FUNDC2, FUN14 domain-containing protein 2 in Homo sapiens (entries 1 to 211 of 633)

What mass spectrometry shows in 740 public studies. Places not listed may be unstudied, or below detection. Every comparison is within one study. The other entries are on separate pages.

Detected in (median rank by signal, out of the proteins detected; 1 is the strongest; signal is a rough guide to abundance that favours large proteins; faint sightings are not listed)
sperm  rank 260 of 3300 (8 studies, middle half 160 to 490)
interventricular septum  rank 460 of 5400 (1 study)
soleus muscle  rank 470 of 4700 (2 studies, 440 to 500)
left ventricle  rank 550 of 5000 (5 studies, 500 to 1600)
anterior lens capsule  rank 630 of 5500 (1 study)
left atrium  rank 710 of 5300 (1 study)
olfactory bulb  rank 600 of 3300 (1 study)
heart  rank 550 of 2800 (5 studies, 340 to 1600)
left ventricle myocardium  rank 560 of 2700 (2 studies, 420 to 700)
exocrine pancreas  rank 850 of 5800 (2 studies, 230 to 1500)
telencephalic organoids  rank 870 of 5900 (1 study)
right ventricle myocardium  rank 590 of 2600 (1 study)
occipital artery  rank 770 of 4200 (1 study)
myotubes  rank 860 of 4800 (1 study)
skeletal muscle  rank 580 of 2100 (16 studies, middle half 510 to 740)
right atrial appendage  rank 800 of 3900 (1 study)
muscle-tendon tissue  rank 700 of 3000 (1 study)
heart left ventricle  rank 860 of 4300 (4 studies, 760 to 2400)
H460 cells  rank 1100 of 6500 (1 study)
type 1 skeletal muscle fibers  rank 600 of 1900 (1 study)
brainstem  rank 890 of 4000 (1 study)
olfactory mucosa  rank 830 of 3300 (1 study)
thoracic aorta  rank 1200 of 6800 (1 study)
intermediate monocytes  rank 950 of 4100 (1 study)
temporal cortex  rank 1100 of 4800 (2 studies, 920 to 1200)
right atrium  rank 1100 of 5200 (2 studies, 880 to 1400)
LX-2 cells  rank 1300 of 7300 (2 studies, 1100 to 1600)
CD4+ T cells  rank 1400 of 7700 (2 studies, 930 to 1800)
NCI-H660 cells  rank 1500 of 9500 (1 study)
myocardium  rank 850 of 2800 (1 study)
iPSC-derived midbrain dopaminergic neurons  rank 1300 of 6800 (2 studies, 1300 to 1400)
jejunal enterocytes  rank 1300 of 6200 (1 study)
temporal artery  rank 1000 of 4200 (1 study)
semen  rank 700 of 1800 (1 study)
skeletal muscle fibers  rank 770 of 2200 (7 studies, 260 to 1100)
CD4+ CAR-T cells  rank 1200 of 5100 (1 study)
granulosa cells  rank 1000 of 3400 (3 studies, 670 to 1400)
BT-549 cells  rank 1500 of 7000 (3 studies, 1400 to 3400)
THP-1 macrophages  rank 1300 of 5500 (3 studies, 1100 to 1600)
iPSC-derived cardioids  rank 1200 of 4600 (1 study)
NCI-H1975 cells  rank 1700 of 7900 (1 study)
patient-derived glioblastoma cells  rank 1200 of 4100 (1 study)
cancer cell lines  rank 1600 of 7300 (1 study)
cerebellum  rank 1200 of 3700 (4 studies, 560 to 2100)
IMR-90 cells  rank 1700 of 7500 (1 study)
high-grade glioma  rank 1300 of 4600 (1 study)
leukemic stem/progenitor cells  rank 1800 of 7800 (1 study)
liver spheroids  rank 1500 of 5900 (1 study)
differentiated neurons  rank 1100 of 3200 (1 study)
PEO1 cells  rank 1600 of 6300 (1 study)
pancreas  rank 1400 of 4500 (5 studies, 1300 to 2100)
LNCaP AI cells  rank 1700 of 6700 (1 study)
iPSC-derived cardiomyocytes  rank 1600 of 6000 (5 studies, 1400 to 4600)
SNU-387 cells  rank 1600 of 6300 (2 studies, 1300 to 1900)
synovial membrane  rank 1700 of 7000 (1 study)
liver metastasis  rank 1700 of 7000 (1 study)
adipose tissue mast cells  rank 1100 of 3000 (1 study)
mobilized peripheral blood CD34+ cells  rank 1900 of 8300 (1 study)
monocyte-derived macrophages  rank 1600 of 5700 (6 studies, 640 to 3100)
BE(2)-C cells  rank 1800 of 7400 (1 study)
prostate cancer organoids  rank 1800 of 7100 (1 study)
aortic valve  rank 1300 of 3800 (1 study)
bone marrow plasma cells  rank 1500 of 4900 (2 studies, 1200 to 1800)
hippocampal graft (Homo sapiens with Mus musculus)  rank 1900 of 7600 (1 study)
skin mast cells  rank 1200 of 2900 (1 study)
SW620 cells  rank 1800 of 6800 (3 studies, 640 to 3200)
mammary xenograft tumor (Homo sapiens with Mus musculus)  rank 2000 of 8100 (1 study)
NIH:OVCAR-3 cells  rank 1600 of 4900 (1 study)
Huh7 cells (Homo sapiens with MERS coronavirus)  rank 1900 of 6900 (1 study)
pancreatic islets  rank 1600 of 4700 (3 studies, 1500 to 1900)
meningioma  rank 1100 of 2100 (1 study)
bronchial epithelial cells  rank 1400 of 3700 (1 study)
SEM cells  rank 2100 of 8100 (1 study)
microglia  rank 1900 of 7200 (1 study)
SF188 cells  rank 1200 of 2800 (1 study)
stem cell-derived cardiomyocyte aggregates  rank 1400 of 4000 (1 study)
Merkel cell carcinoma xenograft tumor (Homo sapiens with Mus musculus)  rank 2400 of 11000 (1 study)
TT cells  rank 2100 of 8100 (1 study)
rectal cancer  rank 1500 of 4000 (1 study)
lung tumor  rank 1900 of 6800 (2 studies, 1100 to 2800)
metastatic pancreatic ductal adenocarcinoma tumor  rank 2000 of 7000 (1 study)
type 2 skeletal muscle fibers  rank 1000 of 1900 (1 study)
CaOV3 cells  rank 1700 of 5000 (1 study)
OVCAR-3 cells  rank 2200 of 8700 (2 studies, 1700 to 2700)
CD8+ CAR-T cells  rank 1900 of 6400 (1 study)
hepatic stellate cells  rank 1900 of 6400 (1 study)
SaOS-2 cells  rank 1800 of 5400 (2 studies, 1600 to 1900)
valve interstitial cells  rank 2100 of 7600 (1 study)
colon submucosa/wall  rank 1300 of 3000 (1 study)
skin  rank 1700 of 5000 (4 studies, 1500 to 2900)
macrophages  rank 1500 of 3900 (1 study)
KCNR cells  rank 2300 of 8700 (1 study)
prefrontal cortex  rank 2200 of 8500 (1 study)
neural stem cells  rank 2200 of 8400 (2 studies, 1800 to 2700)
Huh7 cells (Homo sapiens with Severe acute respiratory syndrome coronavirus 2)  rank 2200 of 7600 (1 study)
iPSC-derived dopaminergic neurons  rank 2300 of 8800 (1 study)
skin-derived mast cells  rank 1600 of 4100 (1 study)
teratoma  rank 1500 of 3400 (1 study)
colorectal tumor  rank 2200 of 8000 (2 studies, 1900 to 2600)
HFF-1 cells  rank 2100 of 7200 (2 studies, 810 to 3400)
MCF7 and T47D cells  rank 2200 of 7400 (1 study)
ReN-derived astrocytes  rank 1200 of 2300 (1 study)
colon  rank 1700 of 4400 (3 studies, 730 to 2100)
hippocampus  rank 1600 of 4100 (1 study)
cerebral organoids  rank 2100 of 7200 (2 studies, 1500 to 2800)
AML cells  rank 2000 of 6000 (3 studies, 330 to 3100)
left atrial appendage  rank 1200 of 2200 (1 study)
colon cancer cells  rank 2000 of 6100 (1 study)
cardiac fibroblasts  rank 1600 of 3900 (1 study)
T cells  rank 1700 of 4600 (4 studies, 1600 to 2700)
liver endothelial cells  rank 2400 of 8400 (1 study)
3D bone model  rank 1500 of 3300 (1 study)
subcutaneous adipose tissue  rank 1800 of 4800 (2 studies, 900 to 2700)
cardiac organoids  rank 1900 of 5200 (2 studies, 1200 to 2600)
head and neck squamous cell carcinoma tumor  rank 2500 of 9200 (1 study)
iPSC-derived astrocytes  rank 2200 of 6800 (4 studies, 1800 to 4000)
OMM2.3 cells  rank 1500 of 3300 (1 study)
exocrine pancreas parenchyma  rank 2000 of 5900 (1 study)
MCF10A cells  rank 2200 of 6800 (4 studies, 1700 to 4700)
iPSC-derived macrophages  rank 1800 of 4500 (4 studies, 1500 to 5100)
JHOC-5 cells  rank 2200 of 6900 (2 studies, 1700 to 2700)
pancreatic cancer cells  rank 2000 of 5900 (2 studies, 1200 to 2900)
EBC-1 cells  rank 2300 of 7100 (1 study)
Ramos cells  rank 2200 of 6800 (1 study)
induced hepatocytes  rank 2100 of 5900 (1 study)
293T cells (Homo sapiens with Severe acute respiratory syndrome coronavirus 2)  rank 2400 of 7600 (1 study)
22Rv1 cells  rank 2100 of 6000 (5 studies, 1200 to 4000)
skin fibroblasts  rank 2000 of 5700 (3 studies, 810 to 2700)
CD8+ T cell clones  rank 1400 of 2800 (1 study)
brain  rank 1900 of 5100 (3 studies, 1100 to 2600)
293T cells  rank 2400 of 7600 (1 study)
liver  rank 1900 of 4900 (13 studies, middle half 1600 to 3000)
BLM cells  rank 2400 of 7700 (1 study)
OVSAHO cells  rank 1900 of 5000 (1 study)
SW480 cells  rank 2400 of 7400 (6 studies, 1100 to 3900)
primary hepatocytes  rank 2000 of 5400 (2 studies)
occipital cortex  rank 1700 of 3800 (1 study)
kidney  rank 1900 of 4500 (3 studies, 480 to 2000)
proximal tubular epithelial cells  rank 2200 of 6400 (1 study)
2-cell embryo  rank 2200 of 6100 (1 study)
MCF-7 cells  rank 2300 of 6500 (18 studies, middle half 1900 to 3600)
visceral adipose tissue  rank 1400 of 2400 (2 studies, 1300 to 1500)
hepatocytes  rank 1900 of 4500 (5 studies, 1300 to 2600)
neural progenitor cells  rank 2500 of 7300 (3 studies, 2000 to 3600)
OVCAR-8 cells  rank 2200 of 6000 (1 study)
K562 cells  rank 2400 of 6900 (16 studies, middle half 2100 to 2900)
OCI-AML3 cells  rank 1900 of 4300 (1 study)
lung  rank 2500 of 7300 (4 studies, 1400 to 3500)
OMM2.5 cells  rank 1700 of 3400 (1 study)
MAST109 cells  rank 2700 of 8700 (1 study)
osteoblasts  rank 2500 of 7100 (1 study)
Mast97 cells  rank 2700 of 8700 (1 study)
T-REx-293 cells  rank 2800 of 8900 (1 study)
ERα-CALUX cells  rank 2000 of 4700 (1 study)
pericytes  rank 2400 of 6500 (1 study)
OCI-AML2 cells  rank 2000 of 4400 (1 study)
Hs 578T cells  rank 2300 of 5800 (1 study)
SU-DIPGXIII cells  rank 1500 of 2600 (1 study)
HUVEC  rank 2800 of 8500 (3 studies, 1900 to 3900)
neuroepithelial stem cells  rank 1700 of 3200 (1 study)
AGS cells  rank 2200 of 5300 (3 studies, 1800 to 3900)
OV231 cells  rank 2600 of 7200 (1 study)
OE19 cells  rank 1700 of 3200 (1 study)
cardiac endothelial cells  rank 2800 of 8400 (1 study)
pheochromocytoma cells  rank 1800 of 3600 (1 study)
tonsil  rank 2200 of 5000 (1 study)
MV4-11 cells  rank 2400 of 6300 (6 studies, 1900 to 4000)
THP-1 cells  rank 2400 of 6000 (11 studies, middle half 1500 to 2800)
SUM159PT cells  rank 2300 of 5500 (3 studies, 1600 to 3500)
KM12C cells  rank 2500 of 6800 (1 study)
parietal cortex  rank 1900 of 3700 (1 study)
pancreatic tumor  rank 2800 of 8200 (2 studies, 1700 to 3900)
451Lu cells  rank 1900 of 4000 (1 study)
SH-SY5Y cells  rank 2800 of 8000 (10 studies, middle half 2400 to 4000)
kidney cortex  rank 2100 of 4600 (2 studies, 2000 to 2200)
SNU-C5 cells (Homo sapiens with Escherichia coli)  rank 3000 of 9100 (1 study)
bronchoalveolar lavage fluid  rank 2100 of 4600 (1 study)
MRC-5 cells (Homo sapiens with Simian adenovirus Y25 with Severe acute respiratory syndrome coronavirus 2)  rank 2400 of 5900 (1 study)
induced neurons  rank 2900 of 8700 (2 studies)
ovarian tumor  rank 2700 of 7300 (3 studies, 1500 to 2900)
pluripotent stem cells  rank 2300 of 5600 (1 study)
endothelial colony forming cells  rank 2900 of 8300 (1 study)
VCaP cells  rank 2500 of 6300 (2 studies, 1700 to 3300)
LNCaP cells  rank 2500 of 6300 (5 studies, 1300 to 3300)
Jurkat cells  rank 2700 of 7500 (7 studies, 2100 to 3700)
prostate cancer cells  rank 3100 of 9600 (1 study)
mesenchymal stem cells  rank 2200 of 4800 (2 studies, 1400 to 3000)
chronic lymphocytic leukemia cells  rank 1900 of 3600 (2 studies, 1900 to 2000)
MRC-5 cells  rank 2500 of 5900 (1 study)
AC16 cells  rank 2600 of 6500 (2 studies, 2100 to 3000)
SNU-C5 cells  rank 2900 of 8000 (1 study)
breast tumor  rank 2400 of 5800 (2 studies, 2400 to 2500)
blood outgrowth endothelial cells  rank 2900 of 8300 (1 study)
glioblastoma stem cells  rank 1600 of 2500 (1 study)
foreskin fibroblasts  rank 2700 of 7200 (1 study)
dermal fibroblasts  rank 2500 of 5800 (6 studies, 2100 to 4000)
cerebral cortex  rank 2400 of 5500 (4 studies, 1500 to 3000)
premotor cortex  rank 2000 of 3700 (1 study)
PC-3 cells  rank 2700 of 6600 (8 studies, middle half 2500 to 3000)
LGG275 astrocytoma cells  rank 2400 of 5300 (1 study)
adrenal gland  rank 2700 of 6900 (2 studies, 960 to 4500)
fibroblastic foci  rank 1700 of 2700 (1 study)
HEK293T cells  rank 2600 of 6400 (20 studies, middle half 2200 to 3000)
SK-MEL-147 cells  rank 2900 of 8000 (1 study)
HEK293 cells  rank 2800 of 7100 (28 studies, middle half 2400 to 3700)
jejunal mucosa  rank 2600 of 6400 (1 study)
T24 cells  rank 2900 of 7700 (2 studies, 2700 to 3100)
Huh7 cells (Homo sapiens with SARS coronavirus)  rank 2700 of 6500 (1 study)
aortic endothelial cells  rank 2600 of 6100 (2 studies, 2300 to 2900)
neurons  rank 2500 of 5800 (1 study)
Hep3B2.1-7 cells  rank 2700 of 6600 (1 study)